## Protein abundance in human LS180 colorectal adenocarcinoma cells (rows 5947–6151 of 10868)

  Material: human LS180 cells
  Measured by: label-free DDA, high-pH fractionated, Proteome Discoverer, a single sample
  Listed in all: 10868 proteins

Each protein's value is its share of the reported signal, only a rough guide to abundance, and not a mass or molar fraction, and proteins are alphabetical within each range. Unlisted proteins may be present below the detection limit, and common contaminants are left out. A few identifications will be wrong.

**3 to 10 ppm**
gene	protein id	protein
ABCD1	P33897	ATP-binding cassette sub-family D member 1
ABL1	P00519	Tyrosine-protein kinase ABL1
ABL2	P42684	Tyrosine-protein kinase ABL2
ACY3	Q96HD9	N-acyl-aromatic-L-amino acid amidohydrolase (carboxylate-forming)
ADARB1	P78563	Double-stranded RNA-specific editase 1
AFG1L	Q8WV93	AFG1-like ATPase
ALDH1L2	Q3SY69	Mitochondrial 10-formyltetrahydrofolate dehydrogenase
ALG13	Q9NP73	UDP-N-acetylglucosamine transferase subunit ALG13
AMACR	Q9UHK6	Alpha-methylacyl-CoA racemase
ANTXR2	P58335	Anthrax toxin receptor 2
AP1AR	Q63HQ0	AP-1 complex-associated regulatory protein
ARHGEF6	Q15052	Rho guanine nucleotide exchange factor 6
ATP11A	P98196	Phospholipid-transporting ATPase IH
ATP13A2	Q9NQ11	Polyamine-transporting ATPase 13A2
ATP2C2	O75185	Calcium-transporting ATPase type 2C member 2
ATP5MK	Q96IX5	ATP synthase F(0) complex subunit k, mitochondrial
B4GALT1	P15291	Beta-1,4-galactosyltransferase 1
BCAM	P50895	Basal cell adhesion molecule
BCAR3	O75815	Breast cancer anti-estrogen resistance protein 3
BMI1	P35226	Polycomb complex protein BMI-1
BOK	Q9UMX3	Bcl-2-related ovarian killer protein
C18orf21	Q32NC0	UPF0711 protein C18orf21
C19orf47	Q8N9M1	Uncharacterized protein C19orf47
CA8	P35219	Carbonic anhydrase-related protein
CCDC77	Q9BR77	Coiled-coil domain-containing protein 77
CD58	P19256	Lymphocyte function-associated antigen 3
CD82	P27701	CD82 antigen
CDCA3	Q99618	Cell division cycle-associated protein 3
CDCA8	Q53HL2	Borealin
CENPL	Q8N0S6	Centromere protein L
CEP44	Q9C0F1	Centrosomal protein of 44 kDa
CEP78	Q5JTW2	Centrosomal protein of 78 kDa
CHML	P26374	Rab proteins geranylgeranyltransferase component A 2
CHN1	P15882	N-chimaerin
CNOT6L	Q96LI5	CCR4-NOT transcription complex subunit 6-like
COL11A1	P12107	Collagen alpha-1(XI) chain
COL12A1	Q99715	Collagen alpha-1(XII) chain
COL17A1	Q9UMD9	Collagen alpha-1(XVII) chain
COMMD1	Q8N668	COMM domain-containing protein 1
CPNE7	Q9UBL6	Copine-7
CRIPT	Q9P021	Cysteine-rich PDZ-binding protein
CRTC3	Q6UUV7	CREB-regulated transcription coactivator 3
CRYBG2	Q8N1P7	Beta/gamma crystallin domain-containing protein 2
CSNK1D	P48730	Casein kinase I isoform delta
CSNK1G1	Q9HCP0	Casein kinase I isoform gamma-1
DDX60L	Q5H9U9	Probable ATP-dependent RNA helicase DDX60-like
DEPDC5	O75140	GATOR1 complex protein DEPDC5
DGKQ	P52824	Diacylglycerol kinase theta
DNAJB2	P25686	DnaJ homolog subfamily B member 2
DNLZ	Q5SXM8	DNL-type zinc finger protein
DPCD	Q9BVM2	Protein DPCD
DPM3	Q9P2X0	Dolichol-phosphate mannosyltransferase subunit 3
EBAG9	O00559	Receptor-binding cancer antigen expressed on SiSo cells
ELOVL1	Q9BW60	Very long chain fatty acid elongase 1
ENG	P17813	Endoglin
ESRP1	Q6NXG1	Epithelial splicing regulatory protein 1
FA2H	Q7L5A8	Fatty acid 2-hydroxylase
FAM234A	Q9H0X4	Protein FAM234A
FBXO11	Q86XK2	F-box only protein 11
FBXW8	Q8N3Y1	F-box/WD repeat-containing protein 8
FERRY3	Q9NQ89	Ferry endosomal RAB5 effector complex subunit 3
FGFR1OP2	Q9NVK5	FGFR1 oncogene partner 2
FKBP11	Q9NYL4	Peptidyl-prolyl cis-trans isomerase FKBP11
GALNT10	Q86SR1	Polypeptide N-acetylgalactosaminyltransferase 10
GDPD1	Q8N9F7	Lysophospholipase D GDPD1
GINS2	Q9Y248	DNA replication complex GINS protein PSF2
GIT2	Q14161	ARF GTPase-activating protein GIT2
GLB1L2	Q8IW92	Beta-galactosidase-1-like protein 2
GPAT4	Q86UL3	Glycerol-3-phosphate acyltransferase 4
HAUS7	Q99871	HAUS augmin-like complex subunit 7
HCFC2	Q9Y5Z7	Host cell factor 2
HECA	Q9UBI9	Headcase protein homolog
HERC5	Q9UII4	E3 ISG15--protein ligase HERC5
HMGCR	P04035	3-hydroxy-3-methylglutaryl-coenzyme A reductase
HNF1A	P20823	Hepatocyte nuclear factor 1-alpha
ID1	P41134	DNA-binding protein inhibitor ID-1
IFT140	Q96RY7	Intraflagellar transport protein 140 homolog
JADE2	Q9NQC1	E3 ubiquitin-protein ligase Jade-2
KANSL2	Q9H9L4	KAT8 regulatory NSL complex subunit 2
KANSL3	Q9P2N6	KAT8 regulatory NSL complex subunit 3
KCNK1	O00180	Potassium channel subfamily K member 1
KCTD14	Q9BQ13	BTB/POZ domain-containing protein KCTD14
KCTD9	Q7L273	BTB/POZ domain-containing protein KCTD9
KLHL15	Q96M94	Kelch-like protein 15
KLHL22	Q53GT1	Kelch-like protein 22
KRTCAP3	Q53RY4	Keratinocyte-associated protein 3
L3MBTL4	Q8NA19	Lethal(3)malignant brain tumor-like protein 4
LATS1	O95835	Serine/threonine-protein kinase LATS1
LCK	P06239	Tyrosine-protein kinase Lck
LDB1	Q86U70	LIM domain-binding protein 1
LIMK1	P53667	LIM domain kinase 1
MAP3K21	Q5TCX8	Mitogen-activated protein kinase kinase kinase 21
MAPKAP1	Q9BPZ7	Target of rapamycin complex 2 subunit MAPKAP1
MBD4	O95243	Methyl-CpG-binding domain protein 4
MCAM	P43121	Cell surface glycoprotein MUC18
MED19	A0JLT2	Mediator of RNA polymerase II transcription subunit 19
MED30	Q96HR3	Mediator of RNA polymerase II transcription subunit 30
MEF2D	Q14814	Myocyte-specific enhancer factor 2D
METTL25	Q8N6Q8	Probable methyltransferase-like protein 25
METTL8	Q9H825	tRNA N(3)-cytidine methyltransferase METTL8, mitochondrial
MOCS2	O96007	Molybdopterin synthase catalytic subunit
MOSPD1	Q9UJG1	Motile sperm domain-containing protein 1
MROH6	A6NGR9	Maestro heat-like repeat-containing protein family member 6
MSL1	Q68DK7	Male-specific lethal 1 homolog
MTERF4	Q7Z6M4	Transcription termination factor 4, mitochondrial
MTFR1	Q15390	Mitochondrial fission regulator 1
MTRES1	Q9P0P8	Mitochondrial transcription rescue factor 1
MXRA7	P84157	Matrix-remodeling-associated protein 7
MYO9A	B2RTY4	Unconventional myosin-IXa
MZT1	Q08AG7	Mitotic-spindle organizing protein 1
NAB2	Q15742	NGFI-A-binding protein 2
NARF	Q9UHQ1	Nuclear prelamin A recognition factor
NCOA4	Q13772	Nuclear receptor coactivator 4
NEBL	O76041	Nebulette
NFYB	P25208	Nuclear transcription factor Y subunit beta
NPAT	Q14207	Protein NPAT
NR2F6	P10588	Nuclear receptor subfamily 2 group F member 6
NSMAF	Q92636	Protein FAN
NT5C3B	Q969T7	7-methylguanosine phosphate-specific 5'-nucleotidase
NUDT12	Q9BQG2	NAD-capped RNA hydrolase NUDT12
NUFIP1	Q9UHK0	FMR1-interacting protein NUFIP1
PBX2	P40425	Pre-B-cell leukemia transcription factor 2
PCDH1	Q08174	Protocadherin-1
PDE8A	O60658	High affinity cAMP-specific and IBMX-insensitive 3',5'-cyclic phosphodiesterase 8A
PDLIM2	Q96JY6	PDZ and LIM domain protein 2
PDRG1	Q9NUG6	p53 and DNA damage-regulated protein 1
PEAK1	Q9H792	Inactive tyrosine-protein kinase PEAK1
PGPEP1	Q9NXJ5	Pyroglutamyl-peptidase 1
PHKG2	P15735	Phosphorylase b kinase gamma catalytic chain, liver/testis isoform
PIAS1	O75925	E3 SUMO-protein ligase PIAS1
PITPNC1	Q9UKF7	Cytoplasmic phosphatidylinositol transfer protein 1
POFUT2	Q9Y2G5	GDP-fucose protein O-fucosyltransferase 2
POGLUT2	Q6UW63	Protein O-glucosyltransferase 2
POLE2	P56282	DNA polymerase epsilon subunit 2
POLR3G	O15318	DNA-directed RNA polymerase III subunit RPC7
POMGNT1	Q8WZA1	Protein O-linked-mannose beta-1,2-N-acetylglucosaminyltransferase 1
POU2F1	P14859	POU domain, class 2, transcription factor 1
PPIP5K1	Q6PFW1	Inositol hexakisphosphate and diphosphoinositol-pentakisphosphate kinase 1
PPP1R3D	O95685	Protein phosphatase 1 regulatory subunit 3D
PSMB9	P28065	Proteasome subunit beta type-9
PTEN	P60484	Phosphatidylinositol 3,4,5-trisphosphate 3-phosphatase and dual-specificity protein phosphatase PTEN
PTPRA	P18433	Receptor-type tyrosine-protein phosphatase alpha
RAB24	Q969Q5	Ras-related protein Rab-24
RALGAPA1	Q6GYQ0	Ral GTPase-activating protein subunit alpha-1
RAP1GAP2	Q684P5	Rap1 GTPase-activating protein 2
RBM38	Q9H0Z9	RNA-binding protein 38
RECQL4	O94761	ATP-dependent DNA helicase Q4
REPS2	Q8NFH8	RalBP1-associated Eps domain-containing protein 2
RFX3	P48380	Transcription factor RFX3
RND3	P61587	Rho-related GTP-binding protein RhoE
RPP14	O95059	Ribonuclease P protein subunit p14
RRM2B	Q7LG56	Ribonucleoside-diphosphate reductase subunit M2 B
RSAD1	Q9HA92	Radical S-adenosyl methionine domain-containing protein 1, mitochondrial
RUSC1	Q9BVN2	AP-4 complex accessory subunit RUSC1
SAC3D1	A6NKF1	SAC3 domain-containing protein 1
SAP30	O75446	Histone deacetylase complex subunit SAP30
SCAI	Q8N9R8	Protein SCAI
SDF2	Q99470	Stromal cell-derived factor 2
SEC14L2	O76054	SEC14-like protein 2
SENP6	Q9GZR1	Sentrin-specific protease 6
SERINC3	Q13530	Serine incorporator 3
SHARPIN	Q9H0F6	Sharpin
SIK3	Q9Y2K2	Serine/threonine-protein kinase SIK3
SLC12A6	Q9UHW9	Solute carrier family 12 member 6
SLC26A6	Q9BXS9	Solute carrier family 26 member 6
SLC27A1	Q6PCB7	Long-chain fatty acid transport protein 1
SLC39A7	Q92504	Zinc transporter SLC39A7
SLFN11	Q7Z7L1	Schlafen family member 11
SMAD3	P84022	Mothers against decapentaplegic homolog 3
SMURF2	Q9HAU4	E3 ubiquitin-protein ligase SMURF2
SNAPC4	Q5SXM2	snRNA-activating protein complex subunit 4
SRGAP2	O75044	SLIT-ROBO Rho GTPase-activating protein 2
SUPT7L	O94864	STAGA complex 65 subunit gamma
TADA3	O75528	Transcriptional adapter 3
TATDN3	Q17R31	Deoxyribonuclease TATDN3
TBC1D16	Q8TBP0	TBC1 domain family member 16
TBC1D22B	Q9NU19	TBC1 domain family member 22B
TCF3	P15923	Transcription factor E2-alpha
TGFB1	P01137	Transforming growth factor beta-1 proprotein
TIMM10B	Q9Y5J6	Mitochondrial import inner membrane translocase subunit Tim10 B
TINF2	Q9BSI4	TERF1-interacting nuclear factor 2
TM7SF3	Q9NS93	Transmembrane 7 superfamily member 3
TMEM135	Q86UB9	Transmembrane protein 135
TMEM259	Q4ZIN3	Membralin
TMEM68	Q96MH6	DGAT1/2-independent enzyme synthesizing storage lipids
TNFRSF10B	O14763	Tumor necrosis factor receptor superfamily member 10B
TNK1	Q13470	Non-receptor tyrosine-protein kinase TNK1
TRAPPC1	Q9Y5R8	Trafficking protein particle complex subunit 1
TRIAP1	O43715	TP53-regulated inhibitor of apoptosis 1
TRIM11	Q96F44	E3 ubiquitin-protein ligase TRIM11
TSEN15	Q8WW01	tRNA-splicing endonuclease subunit Sen15
TSPYL1	Q9H0U9	Testis-specific Y-encoded-like protein 1
TXNL4B	Q9NX01	Thioredoxin-like protein 4B
UBA7	P41226	Ubiquitin-like modifier-activating enzyme 7
UBASH3B	Q8TF42	Ubiquitin-associated and SH3 domain-containing protein B
ULK3	Q6PHR2	Serine/threonine-protein kinase ULK3
VCAN	P13611	Versican core protein
WDR20	Q8TBZ3	WD repeat-containing protein 20
WDR47	O94967	WD repeat-containing protein 47
WDR83	Q9BRX9	WD repeat domain-containing protein 83
ZC2HC1A	Q96GY0	Zinc finger C2HC domain-containing protein 1A
ZDHHC20	Q5W0Z9	Palmitoyltransferase ZDHHC20
ZNF768	Q9H5H4	Zinc finger protein 768
ZNF770	Q6IQ21	Zinc finger protein 770
ZSCAN18	Q8TBC5	Zinc finger and SCAN domain-containing protein 18